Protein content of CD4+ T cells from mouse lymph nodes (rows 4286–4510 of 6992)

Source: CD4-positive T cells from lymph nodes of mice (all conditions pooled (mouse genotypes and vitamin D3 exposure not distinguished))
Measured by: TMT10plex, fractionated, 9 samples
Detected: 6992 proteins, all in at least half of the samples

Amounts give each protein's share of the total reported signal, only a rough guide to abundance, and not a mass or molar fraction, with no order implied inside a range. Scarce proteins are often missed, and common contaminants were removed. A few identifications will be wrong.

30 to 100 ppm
Abcd1 – ATP-binding cassette sub-family D member 1 [P48410]
Abhd18 – Protein ABHD18 [Q8C1A9]
Adarb1 – Double-stranded RNA-specific editase 1 [Q91ZS8]
Ado – 2-aminoethanethiol dioxygenase [Q6PDY2]
Alg1 – Chitobiosyldiphosphodolichol beta-mannosyltransferase [Q921Q3]
Alkbh8 – tRNA (carboxymethyluridine(34)-5-O)-methyltransferase ALKBH8 [Q80Y20]
Alpl – Alkaline phosphatase, tissue-nonspecific isozyme [P09242]
Amdhd2 – N-acetylglucosamine-6-phosphate deacetylase [Q8JZV7]
Ankrd13a – Ankyrin repeat domain-containing protein 13A [Q80UP5]
Ano6 – Anoctamin-6 [Q6P9J9]
Arfip2 – Arfaptin-2 [Q8K221]
Arfrp1 – ADP-ribosylation factor-related protein 1 [Q8BXL7]
Arhgap10 – Rho GTPase-activating protein 10 [Q6Y5D8]
Arhgap11a – Rho GTPase-activating protein 11A [Q80Y19]
Arhgap12 – Rho GTPase-activating protein 12 [Q8C0D4]
Arl1 – ADP-ribosylation factor-like protein 1 [P61211]
Arl2 – ADP-ribosylation factor-like protein 2 [Q9D0J4]
Armt1 – Damage-control phosphatase ARMT1 [A6H630]
Arnt – Aryl hydrocarbon receptor nuclear translocator [P53762]
Atg12 – Ubiquitin-like protein ATG12 [Q9CQY1]
Atxn1 – Ataxin-1 [P54254]
Avl9 – Late secretory pathway protein AVL9 homolog [Q80U56]
Bacc1 – BPTF-associated chromatin complex component 1 [Q9DCT6]
Bcl2l1 – Bcl-2-like protein 1 [Q64373]
Camsap2 – Calmodulin-regulated spectrin-associated protein 2 [Q8C1B1]
Cc2d1a – Coiled-coil and C2 domain-containing protein 1A [Q8K1A6]
Ccdc51 – Mitochondrial potassium channel [Q3URS9]
Cct6b – T-complex protein 1 subunit zeta-2 [Q61390]
Cdk2ap1/Cdk2ap2 – Cyclin-dependent kinase 2-associated protein 1 [O35207]
Cdyl2 – Chromodomain Y-like protein 2 [Q9D5D8]
Chmp7 – Charged multivesicular body protein 7 [Q8R1T1]
Clcn3 – H(+)/Cl(-) exchange transporter 3 [P51791]
Cmah – Cytidine monophosphate-N-acetylneuraminic acid hydroxylase [Q61419]
Cnnm3 – Metal transporter CNNM3 [Q32NY4]
Commd2 – COMM domain-containing protein 2 [Q8BXC6]
Commd8 – COMM domain-containing protein 8 [Q9CZG3]
Crybg1 – Crystallin beta-gamma domain containing 1 [E9PVP1]
Cstb – Cystatin-B [Q62426]
Cyria – CYFIP-related Rac1 interactor A [Q8BHZ0]
Dab2ip – Disabled homolog 2-interacting protein [Q3UHC7]
Dalrd3 – DALR anticodon-binding domain-containing protein 3 [Q6PJN8]
Dapk3 – Death-associated protein kinase 3 [O54784]
Ddr1 – Epithelial discoidin domain-containing receptor 1 [Q03146]
Ddx49 – Probable ATP-dependent RNA helicase DDX49 [Q4FZF3]
Degs1 – Sphingolipid delta(4)-desaturase DES1 [O09005]
Dhcr24 – Delta(24)-sterol reductase [Q8VCH6]
Dhx35 – Probable ATP-dependent RNA helicase DHX35 [A2ACQ1]
Dipk2a – Divergent protein kinase domain 2A [Q3USZ8]
Dnph1 – 5-hydroxymethyl-dUMP N-hydrolase [Q80VJ3]
Donson – Protein downstream neighbor of Son [Q9QXP4]
Dph7 – Diphthine methyltransferase [Q9CYU6]
Dr1 – Protein Dr1 [Q91WV0]
Dsp – Desmoplakin [E9Q557]
Eaf1 – ELL-associated factor 1 [Q9D4C5]
Emc10 – ER membrane protein complex subunit 10 [Q3TAS6]
Eml3 – Echinoderm microtubule-associated protein-like 3 [Q8VC03]
Endog – Endonuclease G, mitochondrial [O08600]
Esco1 – N-acetyltransferase ESCO1 [Q69Z69]
Ethe1 – Persulfide dioxygenase ETHE1, mitochondrial [Q9DCM0]
Fam98c – Family with sequence similarity 98, member C [E9PYD1]
Fbxl20 – F-box/LRR-repeat protein 20 [Q9CZV8]
Fbxo28 – F-box only protein 28 [Q8BIG4]
Fbxo5 – F-box only protein 5 [Q7TSG3]
Fgg – Fibrinogen gamma chain [Q8VCM7]
Fli1 – Friend leukemia integration 1 transcription factor [P26323]
Fntb – Protein farnesyltransferase subunit beta [Q8K2I1]
Fyttd1 – UAP56-interacting factor [Q91Z49]
Gigyf1 – GRB10-interacting GYF protein 1 [Q99MR1]
Gimap3 – GTPase IMAP family member 3 [Q99MI6]
Gmppb – Mannose-1-phosphate guanylyltransferase catalytic subunit beta [Q8BTZ7]
Gng12 – Guanine nucleotide-binding protein G(I)/G(S)/G(O) subunit gamma-12 [Q9DAS9]
Golt1b – Vesicle transport protein GOT1B [Q9CR60]
Gon4l – GON-4-like protein [Q9DB00]
Gpatch11 – G patch domain-containing protein 11 [Q3UFS4]
Gpr183 – G-protein coupled receptor 183 [Q3U6B2]
Gramd4 – GRAM domain-containing protein 4 [Q8CB44]
Gstk1 – Glutathione S-transferase kappa 1 [Q9DCM2]
Gstt2 – Glutathione S-transferase theta-2 [Q61133]
Gtf2h2 – General transcription factor IIH subunit 2 [Q9JIB4]
Gtf3c2 – General transcription factor 3C polypeptide 2 [Q8BL74]
Hacd2 – Very-long-chain (3R)-3-hydroxyacyl-CoA dehydratase 2 [Q9D3B1]
Hexa – Beta-hexosaminidase subunit alpha [P29416]
Hikeshi – Protein Hikeshi [Q9DD02]
Hint2 – Adenosine 5'-monophosphoramidase HINT2 [Q9D0S9]
Hus1 – Checkpoint protein HUS1 [Q8BQY8]
Icam2 – Intercellular adhesion molecule 2 [P35330]
Idnk – Probable gluconokinase [Q8R0J8]
Il2rg – Cytokine receptor common subunit gamma [P34902]
Ing4 – Inhibitor of growth protein 4 [Q8C0D7]
Inppl1 – Phosphatidylinositol 3,4,5-trisphosphate 5-phosphatase 2 [Q6P549]
Ipcef1 – Interactor protein for cytohesin exchange factors 1 [Q5DU31]
Irgq – Immunity-related GTPase family Q protein [Q8VIM9]
Kidins220 – Kinase D-interacting substrate of 220 kDa [E9Q9B7]
Kifbp – KIF-binding protein [Q6ZPU9]
Lgals3bp – Galectin-3-binding protein [Q07797]
Lias – Lipoyl synthase, mitochondrial [Q99M04]
Lonp2 – Lon protease homolog 2, peroxisomal [Q9DBN5]
Lpin1 – Phosphatidate phosphatase LPIN1 [Q91ZP3]
Map3k19 – Mitogen-activated protein kinase kinase kinase 19 [E9Q3S4]
Map3k5 – Mitogen-activated protein kinase kinase kinase 5 [O35099]
Mark3 – MAP/microtubule affinity-regulating kinase 3 [Q03141]
Mars2 – Methionine--tRNA ligase, mitochondrial [Q499X9]
Maz – Myc-associated zinc finger protein [P56671]
Med18 – Mediator of RNA polymerase II transcription subunit 18 [Q9CZ82]
Med27 – Mediator of RNA polymerase II transcription subunit 27 [Q9DB40]
Mfn1 – Mitofusin-1 [Q811U4]
Mfn2 – Mitofusin-2 [Q80U63]
Mgat2 – Alpha-1,6-mannosyl-glycoprotein 2-beta-N-acetylglucosaminyltransferase [Q921V5]
Micu2 – Calcium uptake protein 2, mitochondrial [Q8CD10]
Mrpl14 – Large ribosomal subunit protein uL14m [Q9D1I6]
Mrpl30 – Large ribosomal subunit protein uL30m [Q9D7N6]
Mrpl51 – Large ribosomal subunit protein mL51 [Q9CPY1]
Mrps21 – Small ribosomal subunit protein bS21m [P58059]
Mtch1 – Mitochondrial carrier homolog 1 [Q791T5]
Mtmr2 – Phosphatidylinositol-3,5-bisphosphate 3-phosphatase MTMR2 [Q9Z2D1]
Mtr – Methionine synthase [A6H5Y3]
Ndufb11 – NADH dehydrogenase [ubiquinone] 1 beta subcomplex subunit 11, mitochondrial [O09111]
Ndufs5 – NADH dehydrogenase [ubiquinone] iron-sulfur protein 5 [Q99LY9]
Nkiras2 – NF-kappa-B inhibitor-interacting Ras-like protein 2 [Q9CR56]
Nlrc5 – Protein NLRC5 [C3VPR6]
Npc1 – NPC intracellular cholesterol transporter 1 [O35604]
Nudt19 – Acyl-coenzyme A diphosphatase NUDT19 [P11930]
Orc4 – Origin recognition complex subunit 4 [O88708]
Osbpl3 – Oxysterol-binding protein-related protein 3 [Q9DBS9]
Pank4 – 4'-phosphopantetheine phosphatase [Q80YV4]
Paxip1 – PAX-interacting protein 1 [Q6NZQ4]
Pced1b – PC-esterase domain-containing protein 1B [Q8BGX1]
Pdcd2 – Programmed cell death protein 2 [P46718]
Pdlim7 – PDZ and LIM domain protein 7 [Q3TJD7]
Pex11b – Peroxisomal membrane protein 11B [Q9Z210]
Pgap1 – GPI inositol-deacylase [Q3UUQ7]
Pgm2l1 – Glucose 1,6-bisphosphate synthase [Q8CAA7]
Pip5k1c – Phosphatidylinositol 4-phosphate 5-kinase type-1 gamma [O70161]
Pitpnc1 – Cytoplasmic phosphatidylinositol transfer protein 1 [Q8K4R4]
Plekha5 – Pleckstrin homology domain containing, family A member 5 [E9Q6H8]
Plekhf2 – Pleckstrin homology domain-containing family F member 2 [Q91WB4]
Plin2 – Perilipin-2 [P43883]
Pop4 – Ribonuclease P protein subunit p29 [Q9CR08]
Ppcs – Phosphopantothenate--cysteine ligase [Q8VDG5]
Ppfia3 – Liprin-alpha-3 [P60469]
Pphln1 – Periphilin-1 [Q8K2H1]
Ppp1r14b – Protein phosphatase 1 regulatory subunit 14B [Q62084]
Prmt6 – Protein arginine N-methyltransferase 6 [Q6NZB1]
Prorp – Mitochondrial ribonuclease P catalytic subunit [Q8JZY4]
Prorsd1 – Prolyl-tRNA synthetase associated domain-containing protein 1 [Q9D820]
Psmf1 – Proteasome inhibitor PI31 subunit [Q8BHL8]
Pusl1 – tRNA pseudouridine synthase-like 1 [A2ADA5]
Q8VE95 – UPF0598 protein C8orf82 homolog
Qrsl1 – Glutamyl-tRNA(Gln) amidotransferase subunit A, mitochondrial [Q9CZN8]
R3hdm1 – R3H domain containing 1 [E9Q9Q2]
Rad1 – Cell cycle checkpoint protein RAD1 [Q9QWZ1]
Rad51 – DNA repair protein RAD51 homolog 1 [Q08297]
Ranbp10 – Ran-binding protein 10 [Q6VN19]
Rb1cc1 – RB1-inducible coiled-coil protein 1 [Q9ESK9]
Rbmx2 – RNA-binding motif protein, X-linked 2 [Q8R0F5]
Rcn1 – Reticulocalbin-1 [Q05186]
Rlim – E3 ubiquitin-protein ligase RLIM [Q9WTV7]
Rmc1 – Regulator of MON1-CCZ1 complex [Q8VC42]
Rnf126 – E3 ubiquitin-protein ligase RNF126 [Q91YL2]
Rnf130 – E3 ubiquitin-protein ligase RNF130 [Q8VEM1]
Rpl7l1 – Large ribosomal subunit protein uL30-like 1 [Q9D8M4]
Rps6ka4 – Ribosomal protein S6 kinase alpha-4 [Q9Z2B9]
Rxrb – Retinoic acid receptor RXR-beta [P28704]
Sass6 – Spindle assembly abnormal protein 6 homolog [Q80UK7]
Senp6 – Sentrin-specific protease 6 [Q6P7W0]
Sepsecs – O-phosphoseryl-tRNA(Sec) selenium transferase [Q6P6M7]
Sgpp1 – Sphingosine-1-phosphate phosphatase 1 [Q9JI99]
Sirt6 – NAD-dependent protein deacylase sirtuin-6 [P59941]
Slc29a1 – Equilibrative nucleoside transporter 1 [Q9JIM1]
Slfn9 – Schlafen family member 9 [B1ARD6]
Smg9 – Nonsense-mediated mRNA decay factor SMG9 [Q9DB90]
Smyd2 – N-lysine methyltransferase SMYD2 [Q8R5A0]
Spag5 – Sperm-associated antigen 5 [Q7TME2]
Sppl2a – Signal peptide peptidase-like 2A [Q9JJF9]
Ssbp3/Ssbp2 – Single-stranded DNA-binding protein 3 [Q9D032]
Ssr2 – Translocon-associated protein subunit beta [Q9CPW5]
Ssr3 – Translocon-associated protein subunit gamma [Q9DCF9]
Stambpl1 – AMSH-like protease [Q76N33]
Stau1 – Double-stranded RNA-binding protein Staufen homolog 1 [Q9Z108]
Stx8 – Syntaxin-8 [O88983]
Stxbp5 – Syntaxin-binding protein 5 [Q8K400]
Sumf2 – Inactive C-alpha-formylglycine-generating enzyme 2 [Q8BPG6]
Supt20h – Transcription factor SPT20 homolog [Q7TT00]
Supt3 – SPT3, SAGA and STAGA complex component [B0QZW4]
Surf1 – Surfeit locus protein 1 [P09925]
Sypl1 – Synaptophysin-like protein 1 [O09117]
Taf12 – Transcription initiation factor TFIID subunit 12 [Q8VE65]
Taf6l – TAF6-like RNA polymerase II p300/CBP-associated factor-associated factor 65 kDa subunit 6L [Q8R2K4]
Taf7 – Transcription initiation factor TFIID subunit 7 [Q9R1C0]
Tank – TRAF family member-associated NF-kappa-B activator [P70347]
Tbc1d13 – TBC1 domain family member 13 [Q8R3D1]
Tbl1xr1 – F-box-like/WD repeat-containing protein TBL1XR1 [Q8BHJ5]
Tcf7 – Transcription factor 7 [Q00417]
Tex30 – Testis-expressed protein 30 [Q3TUU5]
Tfb1m – Dimethyladenosine transferase 1, mitochondrial [Q8JZM0]
Timm17b – Mitochondrial import inner membrane translocase subunit Tim17-B [Q9Z0V7]
Tipin – TIMELESS-interacting protein [Q91WA1]
Tmem165 – Putative divalent cation/proton antiporter TMEM165 [P52875]
Tmem19 – Transmembrane protein 19 [Q91W52]
Tomm22 – Mitochondrial import receptor subunit TOM22 homolog [Q9CPQ3]
Tor1a – Torsin-1A [Q9ER39]
Tprkb – EKC/KEOPS complex subunit Tprkb [Q8QZZ7]
Tram1 – Translocating chain-associated membrane protein 1 [Q91V04]
Trex1 – Three-prime repair exonuclease 1 [Q91XB0]
Trmt112 – Multifunctional methyltransferase subunit TRM112-like protein [Q9DCG9]
Trp53rka – non-specific serine/threonine protein kinase [Q5U452]
Trub1 – Pseudouridylate synthase TRUB1 [Q8C0D0]
Tsc1 – Hamartin [Q9EP53]
Tubb2a – Tubulin beta-2A chain [Q7TMM9]
Txndc17 – Thioredoxin domain-containing protein 17 [Q9CQM5]
Tyk2 – Non-receptor tyrosine-protein kinase TYK2 [Q9R117]
Ubap1 – Ubiquitin-associated protein 1 [Q8BH48]
Ube2s – Ubiquitin-conjugating enzyme E2 S [Q921J4]
Ubqln4 – Ubiquilin-4 [Q99NB8]
Ulk3 – Serine/threonine-protein kinase ULK3 [Q3U3Q1]
Vkorc1l1 – Vitamin K epoxide reductase complex subunit 1-like protein 1 [Q6TEK5]
Vrk3 – Serine/threonine-protein kinase VRK3 [Q8K3G5]
Zfp871 – Zinc finger protein 871 [G5E905]
Zgpat – Zinc finger CCCH-type with G patch domain-containing protein [Q8VDM1]
Zmym1 – Zinc finger, MYM domain containing 1 [Q3TJB1]
Znf280d – Zinc finger protein 280D [Q68FE8]
Znf326 – DBIRD complex subunit ZNF326 [O88291]
Znf346 – Zinc finger protein 346 [Q9R0B7]
Znf687 – Zinc finger protein 687 [Q9D2D7]
Zyg11b – Protein zyg-11 homolog B [Q3UFS0]